# Stam2 – Signal transducing adapter molecule 2, Mus musculus

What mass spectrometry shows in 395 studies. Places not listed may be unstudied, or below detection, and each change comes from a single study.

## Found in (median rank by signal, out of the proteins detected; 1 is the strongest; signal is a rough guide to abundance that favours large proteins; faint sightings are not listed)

bone marrow-derived macrophages (Mus musculus with Mycobacterium avium) | rank 100 of 2100 (1 study)
MIN6 cells | rank 220 of 8300 (1 study)
cultured microglia | rank 720 of 7000 (1 study)
B16 cells | rank 790 of 5600 (1 study)
splenic red pulp macrophages | rank 900 of 6400 (1 study)
podocytes | rank 990 of 7400 (1 study)
immortalized macrophages | rank 930 of 4900 (1 study)
B16-F10 cells | rank 1100 of 7400 (1 study)
mini-oocytes | rank 1100 of 6000 (1 study)
ML-1 cells | rank 1400 of 7000 (1 study)
renal proximal tubule cells | rank 760 of 2000 (1 study)
embryo head | rank 1500 of 7400 (1 study)
pancreatic islets | rank 1400 of 5900 (5 studies, 370 to 3200)
Pfa1 cells | rank 1200 of 4100 (1 study)
liver sinusoidal endothelial cells | rank 1500 of 6500 (1 study)
hepatoma cells | rank 1800 of 8600 (1 study)
pancreatic cancer cells | rank 1700 of 7100 (1 study)
Hepa 1-6 cells | rank 1600 of 6100 (2 studies, 370 to 2800)
skin fibroblasts | rank 1600 of 5400 (1 study)
lung fibroblasts | rank 1800 of 7100 (1 study)
round spermatids | rank 1600 of 5200 (1 study)
colon epithelial cells | rank 1700 of 5800 (4 studies, 1500 to 3000)
colon epithelium (Mus musculus with Citrobacter rodentium) | rank 1800 of 6300 (1 study)
diaphragm | rank 1800 of 6100 (1 study)
iKras PDAC cells | rank 1700 of 5100 (1 study)
testis | rank 1800 of 5500 (8 studies, middle half 1700 to 2000)
RAW264.7 cells | rank 1700 of 5100 (4 studies, 770 to 3700)
cortical neurons | rank 1900 of 6000 (5 studies, 1500 to 2800)
BV-2 cells | rank 1900 of 6100 (4 studies, 1400 to 2800)
calvarial osteoblasts | rank 1700 of 4800 (1 study)
small intestine | rank 1800 of 5200 (1 study)
gonadal adipose tissue | rank 2100 of 6400 (1 study)
glomeruli | rank 2500 of 9700 (1 study)
Pfa1 embryonic fibroblasts | rank 1400 of 2800 (1 study)
hepatocytes | rank 2100 of 6600 (3 studies, 1100 to 3200)
macrophages | rank 1900 of 5500 (2 studies, 1100 to 2700)
bone marrow-derived macrophages | rank 2100 of 6200 (8 studies, middle half 1300 to 2500)
LLC cells | rank 1900 of 5500 (1 study)
MPC3 cells | rank 1300 of 2500 (1 study)
oocytes | rank 1800 of 4700 (2 studies, 1600 to 2100)
lung tumor-derived cells | rank 1100 of 1800 (1 study)
C2C12 cells | rank 2100 of 6100 (2 studies, 2000 to 2200)
kidney medullary cells | rank 1800 of 4200 (1 study)
pancreatic cancer organoids | rank 2000 of 5100 (1 study)
B cells | rank 2300 of 6800 (2 studies, 940 to 3600)
bEnd.3 cells | rank 2000 of 5300 (2 studies, 1600 to 2500)
large intestine | rank 2400 of 7300 (1 study)
colon | rank 2400 of 7500 (5 studies, 1700 to 5000)
spermatogonia | rank 1900 of 4600 (1 study)
retina | rank 2200 of 5800 (3 studies, 1600 to 2900)
NIH-3T3 cells | rank 2000 of 4900 (7 studies, 460 to 3300)
cortical astrocytes | rank 2300 of 6500 (1 study)
primary hepatocytes | rank 2000 of 4900 (2 studies, 1700 to 2400)
IMG microglial cells | rank 2600 of 7700 (2 studies, 2500 to 2600)
neural stem cells | rank 2300 of 6000 (2 studies, 1800 to 2800)
embryonic fibroblasts | rank 2300 of 5900 (22 studies, middle half 1800 to 2700)
full-grown oocytes | rank 1800 of 3800 (2 studies, 1500 to 2200)
paw skin | rank 2500 of 6900 (2 studies, 2000 to 3000)
gonadal white adipocytes | rank 2600 of 7600 (1 study)
forebrain | rank 2600 of 7600 (1 study)
intestine | rank 2700 of 7600 (3 studies, 2400 to 3700)
blastocyst | rank 2000 of 4300 (4 studies, 1400 to 2700)
activated splenocytes | rank 2200 of 5000 (1 study)
tenocytes | rank 2400 of 6200 (1 study)
ovary | rank 2600 of 6900 (2 studies, 2400 to 2800)
kidney glomerulus | rank 2900 of 8800 (1 study)
quadriceps muscle | rank 2000 of 4000 (1 study)
cortical neurons (Mus musculus with West Nile virus) | rank 2200 of 4800 (1 study)
peritoneal macrophages | rank 2600 of 6800 (1 study)
intestinal crypts | rank 2000 of 4100 (1 study)
blood progenitor cells | rank 2900 of 8300 (1 study)
neocortex | rank 2300 of 5100 (1 study)
Hoxb8-derived macrophages | rank 2300 of 5100 (2 studies, 1800 to 2800)
CLU177 cells | rank 2100 of 4100 (1 study)
morula | rank 2100 of 4300 (2 studies, 1200 to 3000)
pluripotent stem cells | rank 2700 of 7000 (1 study)
oocytes and preimplantation embryos | rank 1700 of 2600 (1 study)
MEF cells | rank 2300 of 5100 (1 study)
pericytes | rank 2300 of 5000 (1 study)
fibroblasts | rank 2600 of 6400 (2 studies)
lung | rank 2600 of 6300 (13 studies, middle half 2500 to 4000)
hypothalamus | rank 2700 of 6600 (2 studies, 1400 to 3900)
epididymal white adipose tissue | rank 2400 of 5500 (4 studies, 1900 to 2800)
muscle | rank 2000 of 3500 (1 study)
spinal cord stem cell cultures | rank 2300 of 4900 (1 study)
AML cells | rank 2500 of 5600 (1 study)
heart | rank 2300 of 4600 (5 studies, 2000 to 4000)
lymph node T cells | rank 2800 of 7000 (1 study)
bone marrow neutrophils | rank 2100 of 3800 (2 studies, 2100 to 2200)
immortalized bone marrow-derived macrophages | rank 2500 of 5100 (3 studies, 2100 to 2700)
midbrain | rank 2500 of 5100 (1 study)
natural killer cells | rank 2300 of 4600 (2 studies, 2000 to 2700)
small cell lung cancer cells | rank 2600 of 5700 (1 study)
cortex | rank 2800 of 6700 (1 study)
BMA3.1A7 cells | rank 2600 of 5500 (1 study)
visceral adipose tissue | rank 3300 of 8700 (1 study)
thalamus | rank 3300 of 8800 (1 study)
lymph node fibroblastic reticular cells | rank 1800 of 2800 (1 study)
lung tumor | rank 2600 of 5500 (1 study)
subcutaneous adipose tissue | rank 3300 of 8700 (1 study)
MutuDC cells | rank 2900 of 6400 (1 study)
embryonic stem cells | rank 2600 of 5100 (22 studies, middle half 2300 to 3100)
microglia | rank 2900 of 6300 (7 studies, 1500 to 4700)
lung neutrophils | rank 2300 of 4000 (2 studies, 2000 to 2600)
kidney | rank 2900 of 6600 (13 studies, middle half 2700 to 3900)
RAW264.7 cells (Mus musculus with Streptococcus suis) | rank 1900 of 2800 (1 study)
Hoxb8-derived neutrophils | rank 2300 of 3900 (1 study)
preosteoclasts | rank 2700 of 5600 (1 study)
osteoclasts | rank 2200 of 3400 (1 study)
N9 microglia | rank 2900 of 6300 (1 study)
cortical GFP-negative cells | rank 2500 of 4700 (1 study)
lung adenocarcinoma cells | rank 2800 of 5500 (1 study)
E0771 cells | rank 2900 of 6000 (1 study)
primary myoblasts | rank 2900 of 6000 (1 study)
GT1-7 cells | rank 2300 of 3700 (1 study)
liver endothelial cells | rank 2400 of 4100 (1 study)
mIMCD-3 cells | rank 2700 of 5100 (2 studies, 2400 to 3000)
cecum | rank 2500 of 4200 (1 study)
sciatic nerve | rank 3100 of 6400 (5 studies, 2100 to 3500)
CD4+ T cells | rank 3200 of 7100 (5 studies, 1200 to 4100)
embryonic cerebral cortex | rank 3000 of 6200 (2 studies, 2800 to 3200)
NCU10K cells | rank 2300 of 3600 (1 study)
glomerulus | rank 3100 of 6300 (3 studies, 2900 to 5400)
Paneth cells | rank 2600 of 4600 (1 study)
LM3 cells | rank 2900 of 5800 (1 study)
cancer-associated fibroblasts | rank 2900 of 5500 (1 study)
brown adipose tissue | rank 3000 of 6000 (3 studies, 2100 to 3900)
mast cells | rank 3200 of 6600 (1 study)
J774A.1 cells | rank 3000 of 5900 (1 study)
activated B cells | rank 3400 of 7800 (2 studies, 3400 to 3500)
KPK cells | rank 2400 of 3700 (1 study)
primary neurons | rank 3800 of 9200 (1 study)
sublingual gland | rank 2400 of 3900 (1 study)
Paneth cells (Mus musculus with Salmonella enterica) | rank 2700 of 4600 (1 study)
cytotoxic T cells | rank 3200 of 6600 (5 studies, 2300 to 4000)
subcutaneous white adipose tissue | rank 3100 of 6100 (3 studies, 2200 to 3300)
CGR8 cells | rank 3200 of 6000 (1 study)
neuroblastoma tumor | rank 3700 of 8200 (2 studies, 3400 to 4000)
spleen | rank 3600 of 7800 (8 studies, middle half 3100 to 4600)
dorsal root ganglion | rank 3600 of 7900 (3 studies, 2500 to 4400)
KP-1 cells | rank 2500 of 3600 (1 study)
Th2 cells | rank 3500 of 7200 (2 studies, 2200 to 4800)
Ba/F3 cells | rank 3000 of 5300 (2 studies, 2200 to 3800)
kidney tubules | rank 3300 of 6100 (2 studies, 3100 to 3400)
stomach | rank 3700 of 7700 (3 studies, 2500 to 4200)
T cells | rank 3600 of 7400 (1 study)
proximal colon | rank 3300 of 5900 (1 study)
8-cell embryo | rank 2600 of 3900 (2 studies, 1700 to 3600)
brain endothelial cells | rank 3200 of 5500 (3 studies, 1900 to 3600)
AML12 cells | rank 2700 of 4100 (3 studies, 1700 to 3400)
gastric epithelial cells | rank 2800 of 4400 (1 study)
dentate gyrus | rank 2900 of 4700 (1 study)
spinal cord macrophages | rank 3900 of 8400 (1 study)
naive CD8+ T cells | rank 3000 of 4700 (2 studies, 2800 to 3100)
Hoxb8 progenitor cells | rank 3000 of 4800 (1 study)
liver | rank 3300 of 5900 (38 studies, middle half 2900 to 3900)
colon (Mus musculus with Citrobacter rodentium) | rank 3000 of 4700 (1 study)
striatum | rank 3500 of 6500 (5 studies, 2500 to 4200)
distal colon | rank 3400 of 6000 (1 study)
CD8+ T cells | rank 3600 of 6800 (10 studies, middle half 2500 to 4000)
hippocampus | rank 3400 of 5800 (12 studies, middle half 3000 to 3800)
skeletal muscle | rank 3900 of 7500 (2 studies, 3600 to 4100)
adipose tissue | rank 3600 of 6500 (1 study)
cardiac outflow tract | rank 3500 of 6200 (1 study)
bone marrow | rank 4000 of 7600 (2 studies, 3700 to 4200)
intestinal epithelial cells | rank 3900 of 7300 (1 study)
astrocytes | rank 3800 of 6800 (2 studies, 3500 to 4100)
heart left ventricle | rank 3300 of 5100 (2 studies, 3200 to 3400)
muscle stem cells | rank 3600 of 5900 (2 studies, 3300 to 3800)
brain | rank 3900 of 6900 (15 studies, middle half 3100 to 4100)
posterior presomitic mesoderm | rank 4000 of 7400 (1 study)
gastruloids | rank 3400 of 5000 (1 study)
cerebellum | rank 3800 of 6300 (4 studies, 2300 to 4700)
spleen B cells | rank 3700 of 5900 (2 studies, 3500 to 3900)
pancreas | rank 4200 of 7400 (2 studies, 3700 to 4600)
marginal zone B cells | rank 3400 of 4900 (1 study)
splenic marginal zone B cells | rank 3400 of 4900 (1 study)
NSC-34 cells | rank 3900 of 6300 (1 study)
neural retina | rank 3900 of 6200 (2 studies, 3000 to 4700)
hematopoietic progenitor cells | rank 4000 of 6600 (1 study)
prefrontal cortex | rank 3900 of 6300 (2 studies)
nucleus accumbens | rank 3600 of 5400 (1 study)
anterior presomitic mesoderm | rank 4300 of 7500 (1 study)
mammary xenograft tumor (Homo sapiens with Mus musculus) | rank 4500 of 8100 (1 study)
hippocampal neurons | rank 4300 of 7300 (2 studies, 3800 to 4700)
ileum | rank 3900 of 6100 (1 study)
pancreatic epithelial cells | rank 3700 of 5400 (1 study)
cerebral cortex | rank 4200 of 6600 (5 studies, 3300 to 4500)
MH22a cells | rank 4100 of 6300 (1 study)
thymus | rank 4700 of 7900 (2 studies, 4200 to 5200)
Th17 cells | rank 4100 of 6000 (1 study)
somites | rank 4600 of 7500 (1 study)
thoracic aorta | rank 5000 of 7900 (1 study)

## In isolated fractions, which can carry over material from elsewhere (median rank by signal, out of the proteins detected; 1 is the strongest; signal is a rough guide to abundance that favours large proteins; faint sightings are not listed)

brain endothelial cells, extracellular vesicles | rank 660 of 4900 (1 study)
B16-F1R2 cells, extracellular vesicles | rank 410 of 1500 (1 study)
bone marrow-derived dendritic cells, phagosomes | rank 600 of 2300 (1 study)
primary myoblasts, cytoplasm | rank 810 of 3800 (1 study)
astrocytes, culture medium | rank 1000 of 3400 (1 study)
C2C12 cells, cytoplasm | rank 1700 of 6900 (1 study)

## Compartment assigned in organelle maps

cytoplasm | liver

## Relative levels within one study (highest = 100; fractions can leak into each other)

blastocyst 100, morula 74, 8-cell embryo 50, late 2-cell embryo 36, down to MII oocytes 31
cultured microglia 100, microglia 41, BV-2 cells 35
cerebellum 100, hippocampus 48, cerebral cortex 46
kidney 100, small intestine 96, gonadal adipose tissue 89, liver 85, down to bone marrow 36
paw skin 100, dorsal root ganglion 45, sciatic nerve 43, dorsal spinal cord 38
fractions of neural stem cells: whole 100, cytosol 91, nucleus 37
fractions of 4T1 cells: small extracellular vesicles 100, large extracellular vesicles 50, blebbisomes 37, 2800 g pellet 32, down to motile vesicles 22

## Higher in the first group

LPS + IL-4 stimulation vs naive — primary B cells from mouse lymph nodes, activated in culture — 2.1× (n=3)
blastocyst vs full-grown oocyte — blastocysts from C57BL/6J female x PWK/PhJ male mice, cultured in vitro from 8-cell embryos vs full-grown oocytes of C57BL/6J female mice — 2.2× (n=2)
heterozygous Chchd10 mutant knock-in vs wild type — heart tissue of mice — 1.4× (n=4)
day 4 neutrophils vs day 0 progenitors, control cells — neutrophils differentiated from mouse Hoxb8 cells for 4 days vs mouse Hoxb8 cell-derived progenitors, before differentiation — 1.6× (n=3)
LPS (24 h) vs untreated, in wild type cells — immortalized adult-derived mouse microglial (IMG) cells — 1.5× (n=3)
LPS (24 h) vs untreated, in Kdm5b knockout cells — immortalized adult-derived mouse microglial (IMG) cells — 1.6× (n=3)
high-fat diet-induced obesity vs chow-fed control — inguinal white adipose tissue of adult male C57BL/6J mice — 2× (n=5)
hepatocyte Tsc1 knockout with RagA GTP vs wild type — livers of adult female mice after 24 h fasting — 1.5× (n=4)
liver-specific Lonp1 knockout vs wild type — liver of mice — 1.5× (n=3)
4F mini-oocytes (day 21) vs in vivo fully grown oocytes — oocyte-like cells (mini-oocytes) induced in culture from mouse embryonic stem cells vs fully grown oocytes collected from ovaries of mice — 1.9× (n=3)
8F mini-oocytes (day 21) vs in vivo fully grown oocytes — oocyte-like cells (mini-oocytes) induced in culture from mouse embryonic stem cells vs fully grown oocytes collected from ovaries of mice — 2.3× (n=3)
IFN-γ activation vs resting — phagosomes isolated from RAW264.7 mouse macrophages — 3.1× (n=3)
Ube2h conditional knockout (Vav1-Cre) vs wild type — sorted blood reticulocytes of mice — 1.5× (n=3)
Maea conditional knockout (Vav1-Cre) vs wild type — sorted blood reticulocytes of mice — 1.7× (n=2)

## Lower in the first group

4 weeks vs 1 week of age — brain of C57BL/6J mice — 1.7× (n=9)
APP transgenic vs wild type, both vehicle-treated — cortical membrane fraction of female B6C3F1/J mice, reconstituted in peptidiscs — 1.6× (n=3)
wild-type C. rodentium-attached cells (6 dpi) vs uninfected — EpCAM+ colonic epithelial cells sorted from distal colon of C57BL/6 mice — 1.4× (n=3)
CRM12 C. rodentium-attached cells (6 dpi) vs uninfected — EpCAM+ colonic epithelial cells sorted from distal colon of C57BL/6 mice — 1.4× (n=3)
day 3 vs day 0 of reprogramming, CYLD-deficient — mouse embryonic fibroblasts and early iPSC colonies during reprogramming with Yamanaka factors — 1.6× (n=3)
LPS (6 h) vs untreated, in MARCKS knockout cells — immortalized mouse macrophages with CRISPR MARCKS knockout — 1.6× (n=3)
30% caloric restriction vs ad libitum feeding, both with vehicle — kidney of adult male C57Bl6 mice — quantified only in ad libitum (n=5)
lanifibranor (30 mg/kg, 21 days) vs vehicle — liver of female Lal-/- (lysosomal acid lipase-deficient) mice — 1.6× (n=4)
valinomycin vs vehicle — mouse NIH-3T3 fibroblasts — quantified only in DMSO control (n=3)
postnatal day 15 vs day 10 — oocytes isolated from mouse ovaries — 5× (n=6)
24 h 2D culture of primary hepatocytes vs whole liver — primary hepatocytes isolated from liver of adult male C57BL/6NTac mice and 2D-cultured vs liver of adult male C57BL/6NTac mice — 2× (n=8)

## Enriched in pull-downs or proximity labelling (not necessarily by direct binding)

10 µM sterculic acid vs vehicle, no LPS — streptavidin pull-downs of biotin-tetrazine clicked proteins from mouse DC2.4 dendritic cells — 2.7× (n=3)
10 µM sterculic acid vs vehicle, both after 100 ng/mL LPS for 24 h — streptavidin pull-downs of biotin-tetrazine clicked proteins from mouse DC2.4 dendritic cells — 2.5× (n=3)
CHD1 antibody pull-down vs IgG control pull-down — anti-CHD1 pull-downs of crosslinked chromatin from mouse prostate adenocarcinoma epithelial cells vs anti-IgG pull-downs of crosslinked chromatin from mouse prostate adenocarcinoma epithelial cells — quantified only in CHD1 RIME (n=2)
Anxa1-Cre APEX2 pull-down vs Cre-negative control, Lrrk2 G2019S vehicle — streptavidin pull-downs of APEX2-biotinylated proteins from the striatum of adult mice with Anxa1-Cre-targeted dopamine axons — quantified only in G2019S vehicle (n=3)

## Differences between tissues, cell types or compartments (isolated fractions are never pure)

MoVes vs small EVs — extracellular vesicles from mouse 4T1 breast cancer cells — 4.1× lower (n=3)
MoVes vs large EVs — extracellular vesicles from mouse 4T1 breast cancer cells — 2.6× lower (n=3)
distal vs proximal colon epithelium — Mus musculus — 1.9× lower (n=4)
kidney vs brain — Mus musculus — 1.4× higher (n=2)
kidney vs liver, ZT4 — Mus musculus nuclear extract — 2× higher (n=3)
nucleus vs whole cell input — mouse neural stem cells — 2.7× lower (n=4)
nucleus vs cytosol — mouse neural stem cells — 2.5× lower (n=4)